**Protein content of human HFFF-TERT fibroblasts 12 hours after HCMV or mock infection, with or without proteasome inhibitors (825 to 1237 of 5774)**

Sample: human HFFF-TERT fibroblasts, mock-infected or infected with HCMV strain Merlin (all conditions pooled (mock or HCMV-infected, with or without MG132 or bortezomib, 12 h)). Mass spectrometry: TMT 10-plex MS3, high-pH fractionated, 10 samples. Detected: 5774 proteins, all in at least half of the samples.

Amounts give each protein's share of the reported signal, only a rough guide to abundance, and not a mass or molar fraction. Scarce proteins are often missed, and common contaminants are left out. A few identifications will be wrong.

symbol,protein,matched_species,amount (ppm)
ECE1,Endothelin-converting enzyme 1,Homo sapiens,280
STK24,Serine/threonine-protein kinase 24,Homo sapiens,280
PSMD5,26S proteasome non-ATPase regulatory subunit 5,Homo sapiens,280
ARHGAP17,Rho GTPase-activating protein 17,Homo sapiens,280
INF2,Inverted formin-2,Homo sapiens,270
CAVIN3,Caveolae-associated protein 3,Homo sapiens,270
DPP3,Dipeptidyl peptidase 3,Homo sapiens,270
RPL21,Large ribosomal subunit protein eL21,Homo sapiens,270
ETFB,Electron transfer flavoprotein subunit beta,Homo sapiens,270
COLGALT1,Procollagen galactosyltransferase 1,Homo sapiens,270
EIF2B1,Translation initiation factor eIF2B subunit alpha,Homo sapiens,270
MYBBP1A,Myb-binding protein 1A,Homo sapiens,270
GFPT1,Glutamine--fructose-6-phosphate aminotransferase [isomerizing] 1,Homo sapiens,270
ADRM1,Proteasomal ubiquitin receptor ADRM1,Homo sapiens,270
LTA4H,Leukotriene A-4 hydrolase,Homo sapiens,270
GNB2,Guanine nucleotide-binding protein G(I)/G(S)/G(T) subunit beta-2,Homo sapiens,270
NSUN2,RNA cytosine C(5)-methyltransferase NSUN2,Homo sapiens,270
PSPC1,Paraspeckle component 1,Homo sapiens,270
ARHGEF1,Rho guanine nucleotide exchange factor 1,Homo sapiens,270
MAT2A,S-adenosylmethionine synthase isoform type-2,Homo sapiens,270
SVEP1,"Sushi, von Willebrand factor type A, EGF and pentraxin domain-containing protein 1",Homo sapiens,270
BICD2,Protein bicaudal D homolog 2,Homo sapiens,270
PYGL,"Glycogen phosphorylase, liver form",Homo sapiens,270
GBE1,"1,4-alpha-glucan-branching enzyme",Homo sapiens,270
METAP2,Methionine aminopeptidase 2,Homo sapiens,270
PRPF19,Pre-mRNA-processing factor 19,Homo sapiens,270
PTGR1,Prostaglandin reductase 1,Homo sapiens,270
MTPN,Myotrophin,Homo sapiens,270
SPAG9,C-Jun-amino-terminal kinase-interacting protein 4,Homo sapiens,270
KARS1,Lysine--tRNA ligase,Homo sapiens,270
PFKM,"ATP-dependent 6-phosphofructokinase, muscle type",Homo sapiens,270
RAB1A,Ras-related protein Rab-1A,Homo sapiens,270
PKN2,Serine/threonine-protein kinase N2,Homo sapiens,270
PLCG1,"1-phosphatidylinositol 4,5-bisphosphate phosphodiesterase gamma-1",Homo sapiens,270
GBF1,Golgi-specific brefeldin A-resistance guanine nucleotide exchange factor 1,Homo sapiens,270
EXOC1,Exocyst complex component 1,Homo sapiens,270
INPP4B,Inositol polyphosphate 4-phosphatase type II,Homo sapiens,270
ZNFX1,NFX1-type zinc finger-containing protein 1,Homo sapiens,270
PDLIM7,PDZ and LIM domain protein 7,Homo sapiens,270
NDUFS1,"NADH-ubiquinone oxidoreductase 75 kDa subunit, mitochondrial",Homo sapiens,270
SRM,Spermidine synthase,Homo sapiens,270
GNS,N-acetylglucosamine-6-sulfatase,Homo sapiens,270
UFL1,E3 UFM1-protein ligase 1,Homo sapiens,260
EIF2AK4,eIF-2-alpha kinase GCN2,Homo sapiens,260
RPLP2,Large ribosomal subunit protein P2,Homo sapiens,260
NAT10,RNA cytidine acetyltransferase,Homo sapiens,260
IGF2BP2,Insulin-like growth factor 2 mRNA-binding protein 2,Homo sapiens,260
P4HA2,Prolyl 4-hydroxylase subunit alpha-2,Homo sapiens,260
EPPK1,Epiplakin,Homo sapiens,260
RAB14,Ras-related protein Rab-14,Homo sapiens,260
SKIC3,Superkiller complex protein 3,Homo sapiens,260
STRAP,Serine-threonine kinase receptor-associated protein,Homo sapiens,260
FDFT1,Squalene synthase,Homo sapiens,260
TJP1,Tight junction protein 1,Homo sapiens,260
FKBP1A,Peptidyl-prolyl cis-trans isomerase FKBP1A,Homo sapiens,260
YWHAH,14-3-3 protein eta,Homo sapiens,260
CTPS1,CTP synthase 1,Homo sapiens,260
PPP2R2A,Serine/threonine-protein phosphatase 2A 55 kDa regulatory subunit B alpha isoform,Homo sapiens,260
HEXB,Beta-hexosaminidase subunit beta,Homo sapiens,260
PPID,Peptidyl-prolyl cis-trans isomerase D,Homo sapiens,260
FKBP9,Peptidyl-prolyl cis-trans isomerase FKBP9,Homo sapiens,260
HIBADH,"3-hydroxyisobutyrate dehydrogenase, mitochondrial",Homo sapiens,260
RPL9,Large ribosomal subunit protein uL6,Homo sapiens,260
BCAT1,"Branched-chain-amino-acid aminotransferase, cytosolic",Homo sapiens,260
NOP56,Nucleolar protein 56,Homo sapiens,260
HDGF,Hepatoma-derived growth factor,Homo sapiens,260
SQOR,"Sulfide:quinone oxidoreductase, mitochondrial",Homo sapiens,260
CCAR1,Cell division cycle and apoptosis regulator protein 1,Homo sapiens,260
DYNC1I2,Cytoplasmic dynein 1 intermediate chain 2,Homo sapiens,260
PSME2,Proteasome activator complex subunit 2,Homo sapiens,260
ARHGAP35,Rho GTPase-activating protein 35,Homo sapiens,260
GPI,Glucose-6-phosphate isomerase,Homo sapiens,260
SRI,Sorcin,Homo sapiens,260
FKBP3,Peptidyl-prolyl cis-trans isomerase FKBP3,Homo sapiens,260
CAPRIN1,Caprin-1,Homo sapiens,260
DDAH1,"N(G),N(G)-dimethylarginine dimethylaminohydrolase 1",Homo sapiens,260
UL122,Viral transcription factor IE2,Human cytomegalovirus,260
ARHGEF2,Rho guanine nucleotide exchange factor 2,Homo sapiens,260
EIF2A,Eukaryotic translation initiation factor 2A,Homo sapiens,260
MYO6,Unconventional myosin-VI,Homo sapiens,260
SEPTIN10,Septin-10,Homo sapiens,260
CEBPZ,CCAAT/enhancer-binding protein zeta,Homo sapiens,260
MAGOHB,Protein mago nashi homolog 2,Homo sapiens,260
FBN1,Fibrillin-1,Homo sapiens,260
BCCIP,BRCA2 and CDKN1A-interacting protein,Homo sapiens,250
NRDC,Nardilysin,Homo sapiens,250
DOCK1,Dedicator of cytokinesis protein 1,Homo sapiens,250
GSTM3,Glutathione S-transferase Mu 3,Homo sapiens,250
JAK1,Tyrosine-protein kinase JAK1,Homo sapiens,250
MSH6,DNA mismatch repair protein Msh6,Homo sapiens,250
CTSB,Cathepsin B,Homo sapiens,250
ACTR1A,Alpha-centractin,Homo sapiens,250
RPS12,Small ribosomal subunit protein eS12,Homo sapiens,250
FBL,rRNA 2'-O-methyltransferase fibrillarin,Homo sapiens,250
PACSIN2,Protein kinase C and casein kinase substrate in neurons protein 2,Homo sapiens,250
ITGA2,Integrin alpha-2,Homo sapiens,250
ACAP2,"Arf-GAP with coiled-coil, ANK repeat and PH domain-containing protein 2",Homo sapiens,250
ACOT7,Cytosolic acyl coenzyme A thioester hydrolase,Homo sapiens,250
IKBIP,Inhibitor of nuclear factor kappa-B kinase-interacting protein,Homo sapiens,250
UL135,Protein UL135,Human cytomegalovirus,250
TXNDC12,Thioredoxin domain-containing protein 12,Homo sapiens,250
STAM2,Signal transducing adapter molecule 2,Homo sapiens,250
BAZ1B,Tyrosine-protein kinase BAZ1B,Homo sapiens,250
RO60,RNA-binding protein RO60,Homo sapiens,250
PRPF40A,Pre-mRNA-processing factor 40 homolog A,Homo sapiens,250
CYFIP2,Cytoplasmic FMR1-interacting protein 2,Homo sapiens,250
ERBIN,Erbin,Homo sapiens,250
CTTN,Src substrate cortactin,Homo sapiens,250
MRE11,Double-strand break repair protein MRE11,Homo sapiens,250
XRN2,5'-3' exoribonuclease 2,Homo sapiens,250
ERC1,ELKS/Rab6-interacting/CAST family member 1,Homo sapiens,250
SF3A1,Splicing factor 3A subunit 1,Homo sapiens,250
HBS1L,HBS1-like protein,Homo sapiens,250
APEH,Acylamino-acid-releasing enzyme,Homo sapiens,250
PRMT5,Protein arginine N-methyltransferase 5,Homo sapiens,250
NUP214,Nuclear pore complex protein Nup214,Homo sapiens,250
XAB2,Pre-mRNA-splicing factor SYF1,Homo sapiens,250
NDRG1,Protein NDRG1,Homo sapiens,250
UL32,Tegument protein pp150,Human cytomegalovirus,250
PTPN13,Tyrosine-protein phosphatase non-receptor type 13,Homo sapiens,250
ACOT9,"Acyl-coenzyme A thioesterase 9, mitochondrial",Homo sapiens,250
NACA,"Nascent polypeptide-associated complex subunit alpha, muscle-specific form",Homo sapiens,250
UBE2L3,Ubiquitin-conjugating enzyme E2 L3,Homo sapiens,250
KRT18,"Keratin, type I cytoskeletal 18",Homo sapiens,250
FMC1,Protein FMC1 homolog,Homo sapiens,250
CAT,Catalase,Homo sapiens,250
DNAJB1,DnaJ homolog subfamily B member 1,Homo sapiens,250
SART1,U4/U6.U5 tri-snRNP-associated protein 1,Homo sapiens,250
RPL18,Large ribosomal subunit protein eL18,Homo sapiens,250
MTA2,Metastasis-associated protein MTA2,Homo sapiens,240
CHD3,Chromodomain-helicase-DNA-binding protein 3,Homo sapiens,240
TBCD,Tubulin-specific chaperone D,Homo sapiens,240
DNAJC3,DnaJ homolog subfamily C member 3,Homo sapiens,240
OPA1,"Dynamin-like GTPase OPA1, mitochondrial",Homo sapiens,240
DNM1L,Dynamin-1-like protein,Homo sapiens,240
KIF5A,Kinesin heavy chain isoform 5A,Homo sapiens,240
ATXN10,Ataxin-10,Homo sapiens,240
GSDME,Gasdermin-E,Homo sapiens,240
WASHC5,WASH complex subunit 5,Homo sapiens,240
RBMXL2,"RNA-binding motif protein, X-linked-like-2",Homo sapiens,240
PARVA,Alpha-parvin,Homo sapiens,240
ARHGAP18,Rho GTPase-activating protein 18,Homo sapiens,240
EXOC4,Exocyst complex component 4,Homo sapiens,240
ATP6V1C1,V-type proton ATPase subunit C 1,Homo sapiens,240
DLAT,"Dihydrolipoyllysine-residue acetyltransferase component of pyruvate dehydrogenase complex, mitochondrial",Homo sapiens,240
HEBP1,Heme-binding protein 1,Homo sapiens,240
DDX27,Probable ATP-dependent RNA helicase DDX27,Homo sapiens,240
NIPBL,Nipped-B-like protein,Homo sapiens,240
RMDN1,Regulator of microtubule dynamics protein 1,Homo sapiens,240
RCC2,Protein RCC2,Homo sapiens,240
U2AF2,Splicing factor U2AF 65 kDa subunit,Homo sapiens,240
OGA,Protein O-GlcNAcase,Homo sapiens,240
HLA-A,"HLA class I histocompatibility antigen, A alpha chain",Homo sapiens,240
PPP1R12A,Protein phosphatase 1 regulatory subunit 12A,Homo sapiens,240
CUL1,Cullin-1,Homo sapiens,240
TBCE,Tubulin-specific chaperone E,Homo sapiens,240
RAD23B,UV excision repair protein RAD23 homolog B,Homo sapiens,240
YWHAG,14-3-3 protein gamma,Homo sapiens,240
ARL1,ADP-ribosylation factor-like protein 1,Homo sapiens,240
SLK,STE20-like serine/threonine-protein kinase,Homo sapiens,240
MYO18A,Unconventional myosin-XVIIIa,Homo sapiens,240
PSMB7,Proteasome subunit beta type-7,Homo sapiens,240
PSMD3,26S proteasome non-ATPase regulatory subunit 3,Homo sapiens,240
ADSL,Adenylosuccinate lyase,Homo sapiens,240
MRPL15,Large ribosomal subunit protein uL15m,Homo sapiens,240
RPS26,Small ribosomal subunit protein eS26,Homo sapiens,240
GNAI2,Guanine nucleotide-binding protein G(i) subunit alpha-2,Homo sapiens,240
ANXA7,Annexin A7,Homo sapiens,240
SQSTM1,Sequestosome-1,Homo sapiens,240
PSAP,Prosaposin,Homo sapiens,240
SMARCC2,SWI/SNF complex subunit SMARCC2,Homo sapiens,240
FTO,Alpha-ketoglutarate-dependent dioxygenase FTO,Homo sapiens,240
ZFR,Zinc finger RNA-binding protein,Homo sapiens,240
DRG1,Developmentally-regulated GTP-binding protein 1,Homo sapiens,240
ATP6V1B2,"V-type proton ATPase subunit B, brain isoform",Homo sapiens,240
PDXDC1,Pyridoxal-dependent decarboxylase domain-containing protein 1,Homo sapiens,240
TNKS1BP1,182 kDa tankyrase-1-binding protein,Homo sapiens,240
IGF2BP3,Insulin-like growth factor 2 mRNA-binding protein 3,Homo sapiens,240
ALYREF,THO complex subunit 4,Homo sapiens,240
CBR3,Carbonyl reductase [NADPH] 3,Homo sapiens,230
DNMBP,Dynamin-binding protein,Homo sapiens,230
PEA15,Astrocytic phosphoprotein PEA-15,Homo sapiens,230
MKI67,Proliferation marker protein Ki-67,Homo sapiens,230
WDR11,WD repeat-containing protein 11,Homo sapiens,230
RBM26,RNA-binding protein 26,Homo sapiens,230
OTUB1,Ubiquitin thioesterase OTUB1,Homo sapiens,230
RAP1B,Ras-related protein Rap-1b,Homo sapiens,230
TUBA1C,Tubulin alpha-1C chain,Homo sapiens,230
PSMB3,Proteasome subunit beta type-3,Homo sapiens,230
CWF19L1,CWF19-like protein 1,Homo sapiens,230
LRPAP1,Alpha-2-macroglobulin receptor-associated protein,Homo sapiens,230
USP15,Ubiquitin carboxyl-terminal hydrolase 15,Homo sapiens,230
SYNE2,Nesprin-2,Homo sapiens,230
STAT2,Signal transducer and activator of transcription 2,Homo sapiens,230
SEC63,Translocation protein SEC63 homolog,Homo sapiens,230
HSD17B12,Very-long-chain 3-oxoacyl-CoA reductase,Homo sapiens,230
RAD21,Double-strand-break repair protein rad21 homolog,Homo sapiens,230
CSRP1,Cysteine and glycine-rich protein 1,Homo sapiens,230
NCEH1,Neutral cholesterol ester hydrolase 1,Homo sapiens,230
GREM1,Gremlin-1,Homo sapiens,230
STAT3,Signal transducer and activator of transcription 3,Homo sapiens,230
GALNT2,Polypeptide N-acetylgalactosaminyltransferase 2,Homo sapiens,230
UCHL5,Ubiquitin carboxyl-terminal hydrolase isozyme L5,Homo sapiens,230
RALY,RNA-binding protein Raly,Homo sapiens,230
DDX39A,ATP-dependent RNA helicase DDX39A,Homo sapiens,230
OSBPL8,Oxysterol-binding protein-related protein 8,Homo sapiens,230
MVD,Diphosphomevalonate decarboxylase,Homo sapiens,230
ARFGEF1,Brefeldin A-inhibited guanine nucleotide-exchange protein 1,Homo sapiens,230
SCFD1,Sec1 family domain-containing protein 1,Homo sapiens,230
TRIM16,Tripartite motif-containing protein 16,Homo sapiens,230
RALB,Ras-related protein Ral-B,Homo sapiens,230
UBA3,NEDD8-activating enzyme E1 catalytic subunit,Homo sapiens,230
ECI2,Enoyl-CoA delta isomerase 2,Homo sapiens,230
RANBP1,Ran-specific GTPase-activating protein,Homo sapiens,230
TRX2,Triplex capsid protein 2,Human cytomegalovirus,230
NUP153,Nuclear pore complex protein Nup153,Homo sapiens,230
RASA1,Ras GTPase-activating protein 1,Homo sapiens,220
BZW2,eIF5-mimic protein 1,Homo sapiens,220
CLIP2,CAP-Gly domain-containing linker protein 2,Homo sapiens,220
DOCK5,Dedicator of cytokinesis protein 5,Homo sapiens,220
STAM,Signal transducing adapter molecule 1,Homo sapiens,220
TPD52L2,Tumor protein D54,Homo sapiens,220
MARCKS,Myristoylated alanine-rich C-kinase substrate,Homo sapiens,220
KANK2,KN motif and ankyrin repeat domain-containing protein 2,Homo sapiens,220
APMAP,Adipocyte plasma membrane-associated protein,Homo sapiens,220
EXOC8,Exocyst complex component 8,Homo sapiens,220
LUM,Lumican,Homo sapiens,220
INPPL1,"Phosphatidylinositol 3,4,5-trisphosphate 5-phosphatase 2",Homo sapiens,220
GSTM1,Glutathione S-transferase Mu 1,Homo sapiens,220
PDE4DIP,Myomegalin,Homo sapiens,220
ABCF2,ATP-binding cassette sub-family F member 2,Homo sapiens,220
GCLM,Glutamate--cysteine ligase regulatory subunit,Homo sapiens,220
CLASP1,CLIP-associating protein 1,Homo sapiens,220
AIFM1,"Apoptosis-inducing factor 1, mitochondrial",Homo sapiens,220
FKBP7,Peptidyl-prolyl cis-trans isomerase FKBP7,Homo sapiens,220
NPLOC4,Nuclear protein localization protein 4 homolog,Homo sapiens,220
FBN2,Fibrillin-2,Homo sapiens,220
UQCRFS1,"Cytochrome b-c1 complex subunit Rieske, mitochondrial",Homo sapiens,220
GAR1,H/ACA ribonucleoprotein complex subunit 1,Homo sapiens,220
NNT,"NAD(P) transhydrogenase, mitochondrial",Homo sapiens,220
DDX47,Probable ATP-dependent RNA helicase DDX47,Homo sapiens,220
UL25,Phosphoprotein 85,Human cytomegalovirus,220
PFDN2,Prefoldin subunit 2,Homo sapiens,220
FXR1,RNA-binding protein FXR1,Homo sapiens,220
CAP2,Adenylyl cyclase-associated protein 2,Homo sapiens,220
MSI2,RNA-binding protein Musashi homolog 2,Homo sapiens,220
FTSJ3,pre-rRNA 2'-O-ribose RNA methyltransferase FTSJ3,Homo sapiens,220
CSNK2B,Casein kinase II subunit beta,Homo sapiens,220
PRDX3,"Thioredoxin-dependent peroxide reductase, mitochondrial",Homo sapiens,220
P3H1,Prolyl 3-hydroxylase 1,Homo sapiens,220
ANP32E,Acidic leucine-rich nuclear phosphoprotein 32 family member E,Homo sapiens,220
MRPS22,Small ribosomal subunit protein mS22,Homo sapiens,220
IPO9,Importin-9,Homo sapiens,220
SF3A2,Splicing factor 3A subunit 2,Homo sapiens,220
RPL18A,Large ribosomal subunit protein eL20,Homo sapiens,220
PPM1G,Protein phosphatase 1G,Homo sapiens,220
MTHFD2,"Bifunctional methylenetetrahydrofolate dehydrogenase/cyclohydrolase, mitochondrial",Homo sapiens,220
FLOT2,Flotillin-2,Homo sapiens,220
DGKA,Diacylglycerol kinase alpha,Homo sapiens,220
DNAJA1,DnaJ homolog subfamily A member 1,Homo sapiens,220
ARL3,ADP-ribosylation factor-like protein 3,Homo sapiens,220
PFN2,Profilin-2,Homo sapiens,220
ERAP2,Endoplasmic reticulum aminopeptidase 2,Homo sapiens,220
MTA1,Metastasis-associated protein MTA1,Homo sapiens,220
MXRA5,Matrix-remodeling-associated protein 5,Homo sapiens,220
PITRM1,"Presequence protease, mitochondrial",Homo sapiens,220
RPL35A,Large ribosomal subunit protein eL33,Homo sapiens,220
CUL2,Cullin-2,Homo sapiens,220
NCAPH,Condensin complex subunit 2,Homo sapiens,220
ERP29,Endoplasmic reticulum resident protein 29,Homo sapiens,220
IGF2BP1,Insulin-like growth factor 2 mRNA-binding protein 1,Homo sapiens,220
TOMM22,Mitochondrial import receptor subunit TOM22 homolog,Homo sapiens,210
SYAP1,Synapse-associated protein 1,Homo sapiens,210
ITPA,Inosine triphosphate pyrophosphatase,Homo sapiens,210
CHORDC1,Cysteine and histidine-rich domain-containing protein 1,Homo sapiens,210
PRDX4,Peroxiredoxin-4,Homo sapiens,210
MTOR,Serine/threonine-protein kinase mTOR,Homo sapiens,210
FABP3,"Fatty acid-binding protein, heart",Homo sapiens,210
CDK5RAP3,CDK5 regulatory subunit-associated protein 3,Homo sapiens,210
NAPA,Alpha-soluble NSF attachment protein,Homo sapiens,210
AKAP13,A-kinase anchor protein 13,Homo sapiens,210
PRKCA,Protein kinase C alpha type,Homo sapiens,210
PREPL,Prolyl endopeptidase-like,Homo sapiens,210
SRPRA,Signal recognition particle receptor subunit alpha,Homo sapiens,210
CAB39,Calcium-binding protein 39,Homo sapiens,210
SKP1,S-phase kinase-associated protein 1,Homo sapiens,210
PFDN5,Prefoldin subunit 5,Homo sapiens,210
TNS3,Tensin-3,Homo sapiens,210
ENO2,Gamma-enolase,Homo sapiens,210
SUCLG2,"Succinate--CoA ligase [GDP-forming] subunit beta, mitochondrial",Homo sapiens,210
CDC37,Hsp90 co-chaperone Cdc37,Homo sapiens,210
DTYMK,Thymidylate kinase,Homo sapiens,210
SACS,Sacsin,Homo sapiens,210
RTCA,RNA 3'-terminal phosphate cyclase,Homo sapiens,210
NDUFS2,"NADH dehydrogenase [ubiquinone] iron-sulfur protein 2, mitochondrial",Homo sapiens,210
UBTF,Nucleolar transcription factor 1,Homo sapiens,210
SEC24C,Protein transport protein Sec24C,Homo sapiens,210
NUP160,Nuclear pore complex protein Nup160,Homo sapiens,210
PHLDB1,Pleckstrin homology-like domain family B member 1,Homo sapiens,210
SAMM50,Sorting and assembly machinery component 50 homolog,Homo sapiens,210
RND3,Rho-related GTP-binding protein RhoE,Homo sapiens,210
PLOD3,Multifunctional procollagen lysine hydroxylase and glycosyltransferase LH3,Homo sapiens,210
PUF60,Poly(U)-binding-splicing factor PUF60,Homo sapiens,210
TMEM43,Transmembrane protein 43,Homo sapiens,210
PPP6R3,Serine/threonine-protein phosphatase 6 regulatory subunit 3,Homo sapiens,210
RABEP1,Rab GTPase-binding effector protein 1,Homo sapiens,210
BASP1,Brain acid soluble protein 1,Homo sapiens,210
PAFAH1B1,Platelet-activating factor acetylhydrolase IB subunit beta,Homo sapiens,210
VDAC3,Non-selective voltage-gated ion channel VDAC3,Homo sapiens,210
LSS,Lanosterol synthase,Homo sapiens,210
PGM2,Phosphopentomutase,Homo sapiens,210
NRP1,Neuropilin-1,Homo sapiens,210
PDS5A,Sister chromatid cohesion protein PDS5 homolog A,Homo sapiens,210
RAB3GAP1,Rab3 GTPase-activating protein catalytic subunit,Homo sapiens,210
IDE,Insulin-degrading enzyme,Homo sapiens,210
ZPR1,Zinc finger protein ZPR1,Homo sapiens,210
TRIP11,Thyroid receptor-interacting protein 11,Homo sapiens,210
EFL1,Elongation factor-like GTPase 1,Homo sapiens,210
IK,Protein Red,Homo sapiens,210
RRM1,Ribonucleoside-diphosphate reductase large subunit,Homo sapiens,210
PFAS,Phosphoribosylformylglycinamidine synthase,Homo sapiens,210
MMP14,Matrix metalloproteinase-14,Homo sapiens,210
PGM1,Phosphoglucomutase-1,Homo sapiens,210
RPA1,Replication protein A 70 kDa DNA-binding subunit,Homo sapiens,210
ANKFY1,Rabankyrin-5,Homo sapiens,210
NIT2,Omega-amidase NIT2,Homo sapiens,210
CFDP1,Craniofacial development protein 1,Homo sapiens,210
VPS4A,Vacuolar protein sorting-associated protein 4A,Homo sapiens,210
SEPTIN11,Septin-11,Homo sapiens,210
PRKCD,Protein kinase C delta type,Homo sapiens,210
SH3KBP1,SH3 domain-containing kinase-binding protein 1,Homo sapiens,210
TOMM40,Mitochondrial import receptor subunit TOM40 homolog,Homo sapiens,210
BIRC6,Dual E2 ubiquitin-conjugating enzyme/E3 ubiquitin-protein ligase BIRC6,Homo sapiens,210
PTBP3,Polypyrimidine tract-binding protein 3,Homo sapiens,210
SLC25A3,Solute carrier family 25 member 3,Homo sapiens,210
ERLIN1,Erlin-1,Homo sapiens,210
NRBP1,Nuclear receptor-binding protein,Homo sapiens,210
THOP1,Thimet oligopeptidase,Homo sapiens,210
EGFR,Epidermal growth factor receptor,Homo sapiens,210
TIMP3,Metalloproteinase inhibitor 3,Homo sapiens,210
NAP1L4,Nucleosome assembly protein 1-like 4,Homo sapiens,210
EXOC2,Exocyst complex component 2,Homo sapiens,210
PELO,Protein pelota homolog,Homo sapiens,200
FRYL,Protein furry homolog-like,Homo sapiens,200
SLC25A31,ADP/ATP translocase 4,Homo sapiens,200
PABPC1,Polyadenylate-binding protein 1,Homo sapiens,200
SNRPA,U1 small nuclear ribonucleoprotein A,Homo sapiens,200
NUP107,Nuclear pore complex protein Nup107,Homo sapiens,200
PTK7,Inactive tyrosine-protein kinase 7,Homo sapiens,200
RPS11,Small ribosomal subunit protein uS17,Homo sapiens,200
PSMD6,26S proteasome non-ATPase regulatory subunit 6,Homo sapiens,200
OGT,UDP-N-acetylglucosamine--peptide N-acetylglucosaminyltransferase 110 kDa subunit,Homo sapiens,200
GAK,Cyclin-G-associated kinase,Homo sapiens,200
CASP3,Caspase-3,Homo sapiens,200
HK2,Hexokinase-2,Homo sapiens,200
IDH3B,"Isocitrate dehydrogenase [NAD] subunit beta, mitochondrial",Homo sapiens,200
HNRNPLL,Heterogeneous nuclear ribonucleoprotein L-like,Homo sapiens,200
PUM3,Pumilio homolog 3,Homo sapiens,200
RBM39,RNA-binding protein 39,Homo sapiens,200
CSTF3,Cleavage stimulation factor subunit 3,Homo sapiens,200
TPMT,Thiopurine S-methyltransferase,Homo sapiens,200
ECH1,"Delta(3,5)-Delta(2,4)-dienoyl-CoA isomerase, mitochondrial",Homo sapiens,200
CBX3,Chromobox protein homolog 3,Homo sapiens,200
ATP6V1E1,V-type proton ATPase subunit E 1,Homo sapiens,200
FAP,Prolyl endopeptidase FAP,Homo sapiens,200
CASP7,Caspase-7,Homo sapiens,200
RAB21,Ras-related protein Rab-21,Homo sapiens,200
SEC13,Protein SEC13 homolog,Homo sapiens,200
PIGS,GPI-anchor transamidase component PIGS,Homo sapiens,200
EIF2S1,Eukaryotic translation initiation factor 2 subunit 1,Homo sapiens,200
KNTC1,Kinetochore-associated protein 1,Homo sapiens,200
RPS4Y1,"Small ribosomal subunit protein eS4, Y isoform 1",Homo sapiens,200
HIP1,Huntingtin-interacting protein 1,Homo sapiens,200
KLC1,Kinesin light chain 1,Homo sapiens,200
SYMPK,Symplekin,Homo sapiens,200
SDHA,"Succinate dehydrogenase [ubiquinone] flavoprotein subunit, mitochondrial",Homo sapiens,200
UBAP2L,Ubiquitin-associated protein 2-like,Homo sapiens,200
PDGFRB,Platelet-derived growth factor receptor beta,Homo sapiens,200
PFDN6,Prefoldin subunit 6,Homo sapiens,200
H1-3,Histone H1.3,Homo sapiens,200
HNRNPH3,Heterogeneous nuclear ribonucleoprotein H3,Homo sapiens,200
SMARCC1,SWI/SNF complex subunit SMARCC1,Homo sapiens,200
GCC2,GRIP and coiled-coil domain-containing protein 2,Homo sapiens,200
CORO1B,Coronin-1B,Homo sapiens,200
ANO10,Anoctamin-10,Homo sapiens,200
CDH11,Cadherin-11,Homo sapiens,200
PAPSS1,Bifunctional 3'-phosphoadenosine 5'-phosphosulfate synthase 1,Homo sapiens,200
U2SURP,U2 snRNP-associated SURP motif-containing protein,Homo sapiens,200
PRKAR2A,cAMP-dependent protein kinase type II-alpha regulatory subunit,Homo sapiens,200
CDH2,Cadherin-2,Homo sapiens,200
GLB1,Beta-galactosidase,Homo sapiens,200
ACADM,"Medium-chain specific acyl-CoA dehydrogenase, mitochondrial",Homo sapiens,200
TGFB1I1,Transforming growth factor beta-1-induced transcript 1 protein,Homo sapiens,200
PTGES3,Prostaglandin E synthase 3,Homo sapiens,200
C11orf54,Ester hydrolase C11orf54,Homo sapiens,200
AIMP2,Aminoacyl tRNA synthase complex-interacting multifunctional protein 2,Homo sapiens,200
CAPG,Macrophage-capping protein,Homo sapiens,200
PSMB4,Proteasome subunit beta type-4,Homo sapiens,200
CRTAP,Cartilage-associated protein,Homo sapiens,200
MACROH2A1,Core histone macro-H2A.1,Homo sapiens,200
DHX36,ATP-dependent DNA/RNA helicase DHX36,Homo sapiens,200
USP13,Ubiquitin carboxyl-terminal hydrolase 13,Homo sapiens,200
H2AC18,Histone H2A type 2-A,Homo sapiens,200
QARS1,Glutamine--tRNA ligase,Homo sapiens,200
USP19,Ubiquitin carboxyl-terminal hydrolase 19,Homo sapiens,200
BAG3,BAG family molecular chaperone regulator 3,Homo sapiens,200
FHL1,Four and a half LIM domains protein 1,Homo sapiens,200
DYNLRB1,Dynein light chain roadblock-type 1,Homo sapiens,200
SCIN,Scinderin,Homo sapiens,190
ST13,Hsc70-interacting protein,Homo sapiens,190
CCN1,CCN family member 1,Homo sapiens,190
MANF,Mesencephalic astrocyte-derived neurotrophic factor,Homo sapiens,190
METAP1,Methionine aminopeptidase 1,Homo sapiens,190